== Protein inventory of male strobili (pollen cones) of Douglas fir (Pseudotsuga menziesii) [1-260 of 3125] ==

Male strobili are the pollen-producing cones of conifers; they were collected in spring while still developing. Total protein was analysed by label-free shotgun proteomics and identified against predicted Douglas fir gene models, so protein names are homology-based annotations.

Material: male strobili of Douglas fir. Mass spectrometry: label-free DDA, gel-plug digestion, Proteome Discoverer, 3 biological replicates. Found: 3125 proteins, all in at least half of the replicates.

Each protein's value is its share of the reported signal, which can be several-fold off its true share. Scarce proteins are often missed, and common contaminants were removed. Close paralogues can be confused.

1. PSME_00056144-RA non-specific lipid-transfer protein 8-like | 36000 ppm
2. PSME_00009970-RA vignain-like | 23000 ppm
3. PSME_00004940-RA stromal 70 kDa heat shock-related protein, chloroplastic-like | 20000 ppm
4. PSME_00034791-RA alpha/beta hydrolase family protein | 18000 ppm
5. PSME_00015394-RA glyceraldehyde-3-phosphate dehydrogenase GAPCP2, chloroplastic | 14000 ppm
6. PSME_00055207-RA heat shock cognate 70 kDa protein 2-like | 8000 ppm
7. PSME_00044050-RA peptidyl-prolyl cis-trans isomerase | 8000 ppm
8. PSME_00013040-RA ATP synthase subunit beta, mitochondrial | 6700 ppm
9. PSME_00044624-RA glutelin type-A 1-like | 6700 ppm
10. PSME_00012089-RA phospholipase D alpha 1-like | 6400 ppm
11. PSME_00002688-RA L-ascorbate oxidase homolog | 5600 ppm
12. PSME_00027607-RA tubulin beta-1 chain | 5500 ppm
13. PSME_00022272-RA 3-ketoacyl-acyl carrier protein synthase I isoform 1 | 5100 ppm
14. PSME_00052834-RA malate dehydrogenase, chloroplastic-like isoform X1 | 4800 ppm
15. PSME_00046007-RA alpha-1,4-glucan-protein synthase | 4800 ppm
16. PSME_00030801-RA glycine-rich RNA-binding protein GRP1A-like | 4700 ppm
17. PSME_00051002-RA 7-deoxyloganetin glucosyltransferase-like | 4700 ppm
18. PSME_00039826-RA probable fructose-bisphosphate aldolase 3, chloroplastic | 4700 ppm
19. PSME_00055106-RA | 4100 ppm
20. PSME_00028718-RA S-adenosylmethionine synthase 2 | 3800 ppm
21. PSME_00021895-RA serine carboxypeptidase-like 40 isoform X1 | 3800 ppm
22. PSME_00039689-RA malate dehydrogenase | 3800 ppm
23. PSME_00004950-RA Adenosine kinase 2 | 3600 ppm
24. PSME_00005905-RA serine carboxypeptidase-like protein | 3600 ppm
25. PSME_00053040-RA 60S ribosomal L12-like protein | 3600 ppm
26. PSME_00001964-RA Desiccation-related protein PCC13-62 | 3500 ppm
27. PSME_00034056-RA omega-hydroxypalmitate O-feruloyl transferase-like isoform X2 | 3500 ppm
28. PSME_00044294-RA 60S acidic ribosomal protein P0-like | 3500 ppm
29. PSME_00009118-RA embryonic protein DC-8 isoform X1 | 3400 ppm
30. PSME_00030056-RA luminal-binding protein 5 | 3400 ppm
31. PSME_00002038-RA protein disulfide-isomerase | 3400 ppm
32. PSME_00011955-RA enolase 2 | 3200 ppm
33. PSME_00007666-RA 40S ribosomal protein S20-2-like | 3200 ppm
34. PSME_00037764-RA peptidyl-prolyl cis-trans isomerase | 3100 ppm
35. PSME_00037309-RA 40S ribosomal protein S5 | 3100 ppm
36. PSME_00042167-RA transketolase, chloroplastic | 3100 ppm
37. PSME_00032247-RA | 3100 ppm
38. PSME_00048729-RA probable xyloglucan endotransglucosylase/hydrolase protein 7 | 3000 ppm
39. PSME_00014266-RA protein disulfide-isomerase like 2-1 | 2900 ppm
40. PSME_00021242-RA pyruvate dehydrogenase E1 component subunit beta | 2800 ppm
41. PSME_00009971-RA Maternal effect embryo arrest 18 | 2800 ppm
42. PSME_00001965-RA Desiccation-related protein PCC13-62 | 2600 ppm
43. PSME_00010903-RA luminal-binding protein | 2500 ppm
44. PSME_00005683-RA calreticulin-like | 2500 ppm
45. PSME_00010622-RA formin-like protein 20 | 2400 ppm
46. PSME_00001068-RA fumarylacetoacetase-like | 2400 ppm
47. PSME_00012922-RA probable NAD(P)H dehydrogenase (quinone) FQR1-like 1 | 2400 ppm
48. PSME_00042951-RA eukaryotic translation initiation factor 5A-2-like | 2300 ppm
49. PSME_00013238-RA phosphoglucomutase, cytoplasmic 2 | 2300 ppm
50. PSME_00002639-RA lactoylglutathione lyase | 2300 ppm
51. PSME_00005557-RA cucumber peeling cupredoxin | 2300 ppm
52. PSME_00048212-RA | 2300 ppm
53. PSME_00011144-RA putative fructokinase-5 isoform X2 | 2300 ppm
54. PSME_00036395-RA NADP-dependent glyceraldehyde-3-phosphate dehydrogenase-like | 2300 ppm
55. PSME_00030803-RA nucleosome assembly protein 1 | 2200 ppm
56. PSME_00049252-RA porin family protein | 2200 ppm
57. PSME_00051003-RA heat shock cognate 70 kDa protein 2 | 2200 ppm
58. PSME_00049840-RA heat shock protein 90-2-like | 2200 ppm
59. PSME_00017098-RA nucleoside diphosphate kinase 1 | 2200 ppm
60. PSME_00023023-RA 2,3-bisphosphoglycerate-independent phosphoglycerate mutase | 2200 ppm
61. PSME_00043398-RA glucose and ribitol dehydrogenase homolog 1 isoform X1 | 2100 ppm
62. PSME_00009972-RA glyceraldehyde-3-phosphate dehydrogenase, cytosolic | 2100 ppm
63. PSME_00051304-RA actin-7-like isoform X1 | 2100 ppm
64. PSME_00000339-RA 60S ribosomal protein L11-1-like | 2000 ppm
65. PSME_00005336-RA dynamin-2A-like | 2000 ppm
66. PSME_00025791-RA triosephosphate isomerase, chloroplastic | 2000 ppm
67. PSME_00054687-RA guanine nucleotide-binding protein subunit beta-like protein | 2000 ppm
68. PSME_00004342-RA 11-beta-hydroxysteroid dehydrogenase 1B | 2000 ppm
69. PSME_00035043-RA hydroxyacyl-ACP Dehydrase | 2000 ppm
70. PSME_00016643-RA 8-hydroxygeraniol dehydrogenase-like | 2000 ppm
71. PSME_00019895-RA malate dehydrogenase, mitochondrial-like | 2000 ppm
72. PSME_00008453-RA heat shock 70 kDa protein-like | 2000 ppm
73. PSME_00033903-RA L-ascorbate peroxidase, cytosolic | 1900 ppm
74. PSME_00019501-RA mitochondrial outer membrane protein porin of 36 kDa | 1900 ppm
75. PSME_00046308-RA protein HOTHEAD-like isoform X3 | 1900 ppm
76. PSME_00016232-RA endoglucanase 23-like | 1800 ppm
77. PSME_00009009-RA adenosylhomocysteinase 1-like isoform X1 | 1800 ppm
78. PSME_00017936-RA dihydrolipoyllysine-residue acetyltransferase component 2 of pyruvate dehydrogenase complex, mitochondrial-like isoform X2 | 1800 ppm
79. PSME_00000091-RA dihydrolipoyl dehydrogenase, mitochondrial-like | 1800 ppm
80. PSME_00025967-RA calreticulin-like | 1700 ppm
81. PSME_00044639-RA 40S ribosomal protein SA | 1700 ppm
82. PSME_00033899-RA protein FLX-like 3 | 1700 ppm
83. PSME_00004131-RA pentatricopeptide repeat-containing protein At1g02060, chloroplastic | 1700 ppm
84. PSME_00015081-RA actin-7-like | 1700 ppm
85. PSME_00000801-RA cyclophilin, putative | 1700 ppm
86. PSME_00013765-RA aldehyde dehydrogenase family 2 member B4, mitochondrial-like | 1700 ppm
87. PSME_00000923-RA biotin carboxylase 1, chloroplastic | 1700 ppm
88. PSME_00032906-RA 20 kDa chaperonin, chloroplastic | 1600 ppm
89. PSME_00009938-RA catalase isozyme 1-like | 1600 ppm
90. PSME_00005939-RA calnexin homolog | 1600 ppm
91. PSME_00024504-RA 60S ribosomal protein L22-2 | 1600 ppm
92. PSME_00019825-RA pectate lyase | 1600 ppm
93. PSME_00031011-RA ribulose bisphosphate carboxylase small chain, chloroplastic-like | 1600 ppm
94. PSME_00037655-RA GTP-binding nuclear protein Ran-A1 | 1600 ppm
95. PSME_00007414-RA heat shock 70 kDa protein, mitochondrial | 1600 ppm
96. PSME_00037724-RA malate dehydrogenase, chloroplastic | 1600 ppm
97. PSME_00003087-RA | 1500 ppm
98. PSME_00050287-RA pyruvate dehydrogenase E1 component subunit alpha-3, chloroplastic | 1500 ppm
99. PSME_00015897-RA 60S ribosomal protein L23 | 1500 ppm
100. PSME_00018575-RA KH domain-containing protein At4g18375 | 1500 ppm
101. PSME_00016340-RA alpha-mannosidase 2x | 1500 ppm
102. PSME_00015805-RA enolase 1, chloroplastic | 1500 ppm
103. PSME_00016801-RA mitochondrial dicarboxylate/tricarboxylate transporter DTC | 1500 ppm
104. PSME_00047747-RA serine hydroxymethyltransferase 4 | 1400 ppm
105. PSME_00056527-RA enolase | 1400 ppm
106. PSME_00004511-RA KH domain-containing protein At4g18375-like isoform X2 | 1400 ppm
107. PSME_00028107-RA UDP-glucose 6-dehydrogenase 4 | 1400 ppm
108. PSME_00037808-RA mitochondrial outer membrane protein porin of 34 kDa | 1400 ppm
109. PSME_00036632-RA eukaryotic translation initiation factor isoform 4G-1-like | 1400 ppm
110. PSME_00000126-RA methylmalonate-semialdehyde dehydrogenase | 1400 ppm
111. PSME_00003121-RA granule-bound starch synthase 1, chloroplastic/amyloplastic-like isoform X3 | 1400 ppm
112. PSME_00002216-RA formin-like protein 5 | 1400 ppm
113. PSME_00005810-RA elongation factor 1-delta-like | 1400 ppm
114. PSME_00023768-RA | 1300 ppm
115. PSME_00025127-RA spermidine synthase 1 | 1300 ppm
116. PSME_00004273-RA 20 kDa chaperonin, chloroplastic-like | 1300 ppm
117. PSME_00003829-RA | 1300 ppm
118. PSME_00010812-RA endoplasmin homolog | 1300 ppm
119. PSME_00004177-RA V-type proton ATPase catalytic subunit A | 1300 ppm
120. PSME_00020559-RA 40S ribosomal protein S27-2 | 1300 ppm
121. PSME_00030271-RA beta-D-xylosidase 4 | 1300 ppm
122. PSME_00022324-RA D-3-phosphoglycerate dehydrogenase 1, chloroplastic | 1300 ppm
123. PSME_00001971-RA H(\+)-transporting atpase plant/fungi plasma membrane type, putative | 1300 ppm
124. PSME_00042401-RA phosphoglycerate kinase, chloroplastic | 1300 ppm
125. PSME_00032468-RA ubiquitin conjugating enzyme 8, E2 | 1300 ppm
126. PSME_00038646-RA outer envelope pore protein 16-2, chloroplastic-like isoform X2 | 1300 ppm
127. PSME_00031420-RA protein BONZAI 1-like | 1300 ppm
128. PSME_00047489-RA elongation factor 1-alpha isoform 1 | 1300 ppm
129. PSME_00002484-RA pyrophosphate-dependent phosphofructokinase alpha subunit family protein | 1300 ppm
130. PSME_00009870-RA aspartate aminotransferase, chloroplastic | 1300 ppm
131. PSME_00006291-RA adenylate kinase 4 | 1200 ppm
132. PSME_00046428-RA cinnamoyl-CoA reductase 1 | 1200 ppm
133. PSME_00046026-RA laccase-7-like | 1200 ppm
134. PSME_00026577-RA S-adenosylmethionine synthase 2 | 1200 ppm
135. PSME_00002345-RA aspartate aminotransferase, mitochondrial | 1200 ppm
136. PSME_00049067-RA 2-methylene-furan-3-one reductase-like | 1200 ppm
137. PSME_00055102-RA probable S-adenosylmethionine-dependent methyltransferase At5g38100 | 1200 ppm
138. PSME_00015659-RA dihydrolipoyl dehydrogenase 2, chloroplastic | 1200 ppm
139. PSME_00008017-RA poly(rC)-binding protein 1 isoform X1 | 1200 ppm
140. PSME_00014373-RA thiol protease aleurain-like | 1200 ppm
141. PSME_00026767-RA glutamine synthetase cytosolic isozyme 1 | 1200 ppm
142. PSME_00019022-RA cysteine synthase | 1100 ppm
143. PSME_00049260-RA low-temperature-induced 65 kDa protein-like | 1100 ppm
144. PSME_00011984-RA 40S ribosomal protein S18 isoform X1 | 1100 ppm
145. PSME_00010183-RA Triosephosphate isomerase isoform 1 | 1100 ppm
146. PSME_00032248-RA probable mannitol dehydrogenase | 1100 ppm
147. PSME_00030813-RA nuclear pore complex protein NUP50A | 1100 ppm
148. PSME_00040849-RA ATP synthase F1 subunit 1 (mitochondrion) | 1100 ppm
149. PSME_00024031-RA UF642 l-GalL-responsive protein 1 | 1100 ppm
150. PSME_00007486-RA eukaryotic translation initiation factor 3 subunit I | 1100 ppm
151. PSME_00020262-RA histone H3.2 | 1100 ppm
152. PSME_00007237-RA embryonic protein DC-8 | 1100 ppm
153. PSME_00032422-RA calreticulin isoform X2 | 1100 ppm
154. PSME_00019416-RA cyprosin | 1100 ppm
155. PSME_00022570-RA 4-coumarate--CoA ligase-like 1 | 1100 ppm
156. PSME_00038015-RA ankyrin repeat domain-containing protein 2 | 1100 ppm
157. PSME_00000846-RA D-3-phosphoglycerate dehydrogenase 1, chloroplastic | 1100 ppm
158. PSME_00001070-RA Alcohol dehydrogenase 1 | 1100 ppm
159. PSME_00025463-RA peptidyl-prolyl cis-trans isomerase CYP20-2, chloroplastic | 1100 ppm
160. PSME_00037123-RA dihydrolipoyllysine-residue acetyltransferase component 5 of pyruvate dehydrogenase complex, chloroplastic | 1100 ppm
161. PSME_00011516-RA Strictosidine synthase-like 3 | 1100 ppm
162. PSME_00055066-RA non-specific lipid-transfer protein 8 | 1100 ppm
163. PSME_00031401-RA probable quinone oxidoreductase | 1100 ppm
164. PSME_00030425-RA Protein disulfide-isomerase | 1100 ppm
165. PSME_00050958-RA acetylornithine aminotransferase, mitochondrial-like | 1100 ppm
166. PSME_00003827-RA 3-ketoacyl-CoA thiolase 2, peroxisomal | 1100 ppm
167. PSME_00043453-RA nuclear transport factor 2 | 1100 ppm
168. PSME_00000209-RA ATP-citrate synthase beta chain protein 2 | 1000 ppm
169. PSME_00036951-RA UBP1-associated protein 2A-like | 1000 ppm
170. PSME_00002058-RA UTP--glucose-1-phosphate uridylyltransferase-like | 1000 ppm
171. PSME_00033711-RA triosephosphate isomerase, chloroplastic | 1000 ppm
172. PSME_00016408-RA heat shock 70 kDa protein 15-like | 1000 ppm
173. PSME_00004272-RA 20 kDa chaperonin, chloroplastic | 1000 ppm
174. PSME_00000452-RA alcohol dehydrogenase class-3 | 1000 ppm
175. PSME_00031581-RA target of Myb protein 1 | 1000 ppm
176. PSME_00034882-RA omega-hydroxypalmitate O-feruloyl transferase-like | 1000 ppm
177. PSME_00037095-RA mitochondrial outer membrane protein porin 5 | 1000 ppm
178. PSME_00031528-RA major allergen Pru ar 1 | 1000 ppm
179. PSME_00027090-RA dihydrolipoyllysine-residue succinyltransferase component of 2-oxoglutarate dehydrogenase complex 2, mitochondrial | 1000 ppm
180. PSME_00012000-RA dihydroflavonol-4-reductase | 1000 ppm
181. PSME_00057090-RA fasciclin-like arabinogalactan protein 8 | 1000 ppm
182. PSME_00010184-RA triosphosphate isomerase-like protein | 1000 ppm
183. PSME_00022650-RA 26S protease regulatory subunit 6B homolog | 990 ppm
184. PSME_00036946-RA KH domain-containing protein At4g18375-like | 980 ppm
185. PSME_00005064-RA protein disulfide isomerase-like 2-3 | 980 ppm
186. PSME_00010844-RA mitochondrial-processing peptidase subunit alpha-like | 980 ppm
187. PSME_00031028-RA UDP-glucuronic acid decarboxylase 2-like | 970 ppm
188. PSME_00002566-RA dihydrolipoyllysine-residue acetyltransferase component 4 of pyruvate dehydrogenase complex, chloroplastic | 960 ppm
189. PSME_00030002-RA phospho-2-dehydro-3-deoxyheptonate aldolase 2, chloroplastic | 960 ppm
190. PSME_00002998-RA protein DA1-related 1 | 960 ppm
191. PSME_00028204-RA 3-demethylubiquinone-9 3-methyltransferase domain protein | 950 ppm
192. PSME_00006584-RA dihydropyrimidine dehydrogenase | 950 ppm
193. PSME_00002055-RA pyruvate dehydrogenase E1 component subunit beta-2, mitochondrial | 950 ppm
194. PSME_00050084-RA 60S ribosomal protein L9 | 940 ppm
195. PSME_00036730-RA glutamate dehydrogenase 1 | 930 ppm
196. PSME_00024734-RA UDP-arabinopyranose mutase 1 | 920 ppm
197. PSME_00005464-RA peroxiredoxin-2B-like | 920 ppm
198. PSME_00002690-RA L-ascorbate oxidase homolog | 920 ppm
199. PSME_00044321-RA isoflavone reductase-like protein | 920 ppm
200. PSME_00010125-RA phenylalanine ammonia-lyase-like | 920 ppm
201. PSME_00040346-RA probable histone H2A.5 | 910 ppm
202. PSME_00007624-RA N-terminal nucleophile aminohydrolases (Ntn hydrolases) superfamily protein isoform 1 | 910 ppm
203. PSME_00000673-RA beta-galactosidase 8 | 910 ppm
204. PSME_00024088-RA strictosidine synthase 3-like | 890 ppm
205. PSME_00005636-RA pyrophosphate--fructose 6-phosphate 1-phosphotransferase subunit beta | 890 ppm
206. PSME_00049163-RA glycine-rich RNA-binding protein blt801-like | 880 ppm
207. PSME_00016911-RA NADP-dependent isocitrate dehydrogenase | 880 ppm
208. PSME_00037795-RA membrane steroid-binding protein 2-like | 880 ppm
209. PSME_00023409-RA argininosuccinate synthase, chloroplastic-like | 880 ppm
210. PSME_00003660-RA tubulin beta chain | 870 ppm
211. PSME_00007776-RA protein disulfide isomerase-like protein | 870 ppm
212. PSME_00025101-RA S-adenosylmethionine synthase 1 | 870 ppm
213. PSME_00055015-RA 6-phosphogluconate dehydrogenase, decarboxylating 1, chloroplastic-like isoform X3 | 860 ppm
214. PSME_00034312-RA putative phosphatidylglycerol/phosphatidylinositol transfer protein DDB_G0282179 | 860 ppm
215. PSME_00039064-RA proteasome subunit beta type-7-A | 860 ppm
216. PSME_00005065-RA protein disulfide isomerase-like 2-3 | 860 ppm
217. PSME_00022365-RA dehydroascorbate reductase family protein | 860 ppm
218. PSME_00008887-RA probable mitochondrial-processing peptidase subunit beta | 850 ppm
219. PSME_00025843-RA syntaxin-22-like | 850 ppm
220. PSME_00021428-RA putative dihydroxy-acid dehydratase, mitochondrial | 850 ppm
221. PSME_00018263-RA importin subunit alpha-1 | 850 ppm
222. PSME_00043108-RA eukaryotic translation elongation factor, putative | 840 ppm
223. PSME_00025749-RA proliferation-associated protein 2G4 isoform X1 | 840 ppm
224. PSME_00007668-RA S-formylglutathione hydrolase | 840 ppm
225. PSME_00016821-RA 40S ribosomal protein S28 | 840 ppm
226. PSME_00005684-RA vignain-like | 840 ppm
227. PSME_00016010-RA phosphoserine aminotransferase 1, chloroplastic-like | 830 ppm
228. PSME_00005306-RA aconitate hydratase, cytoplasmic | 830 ppm
229. PSME_00007787-RA malonyl-CoA-acyl carrier protein transacylase, mitochondrial | 820 ppm
230. PSME_00022060-RA UDP-glucuronic acid decarboxylase 6-like | 820 ppm
231. PSME_00025045-RA subtilisin-like protease isoform X2 | 810 ppm
232. PSME_00003492-RA polyadenylate-binding protein 2 | 810 ppm
233. PSME_00056717-RA fasciclin-like arabinogalactan protein 8 | 810 ppm
234. PSME_00017732-RA coatomer subunit gamma-2 | 800 ppm
235. PSME_00046263-RA probable E3 ubiquitin-protein ligase ARI2 | 800 ppm
236. PSME_00041328-RA poly(rC)-binding-like protein | 800 ppm
237. PSME_00056457-RA | 800 ppm
238. PSME_00025180-RA ATP synthase subunit beta vacuolar, putative | 800 ppm
239. PSME_00027719-RA uv excision repair protein rad23, putative | 800 ppm
240. PSME_00001652-RA NADH dehydrogenase | 790 ppm
241. PSME_00039818-RA stress-related protein-like | 790 ppm
242. PSME_00009233-RA superoxide dismutase | 780 ppm
243. PSME_00016809-RA pyruvate dehydrogenase E1 component subunit alpha, mitochondrial | 780 ppm
244. PSME_00015026-RA UDP-glucuronic acid decarboxylase 5 | 780 ppm
245. PSME_00008386-RA beta-galactosidase 8 | 780 ppm
246. PSME_00007238-RA embryonic protein DC-8-like | 780 ppm
247. PSME_00001496-RA cyclase-associated protein 1 | 780 ppm
248. PSME_00016824-RA putative heterogeneous nuclear ribonucleoprotein A1-like 3 | 780 ppm
249. PSME_00032107-RA probable ADP-ribosylation factor GTPase-activating protein AGD5 isoform X1 | 780 ppm
250. PSME_00001340-RA succinate dehydrogenase | 780 ppm
251. PSME_00013059-RA Aminopeptidase N | 760 ppm
252. PSME_00056689-RA eukaryotic translation initiation factor 3 subunit G | 760 ppm
253. PSME_00041230-RA beta-xylosidase/alpha-L-arabinofuranosidase 2 | 760 ppm
254. PSME_00000058-RA chaperonin 60 subunit beta 2, chloroplastic isoform X2 | 750 ppm
255. PSME_00037040-RA protein MOTHER of FT and TF 1 | 750 ppm
256. PSME_00001055-RA 70 kDa peptidyl-prolyl isomerase-like isoform X1 | 740 ppm
257. PSME_00005196-RA catalase isozyme 1-like | 740 ppm
258. PSME_00008973-RA | 740 ppm
259. PSME_00037696-RA Dihydrolipoamide acetyltransferase component of pyruvate dehydrogenase isoform 3 | 740 ppm
260. PSME_00006284-RA E3 ubiquitin-protein ligase UPL1-like | 740 ppm

A non-specific lipid-transfer protein, a vignain-like cysteine protease and an alpha/beta hydrolase rank near the top, together with desiccation-related PCC13-62 proteins, a glutelin-like protein and ER chaperones (luminal-binding protein, calreticulin, protein disulfide-isomerase). Lipid transfer, desiccation tolerance and heavy secretory activity are all features of developing pollen and the tapetum that feeds it.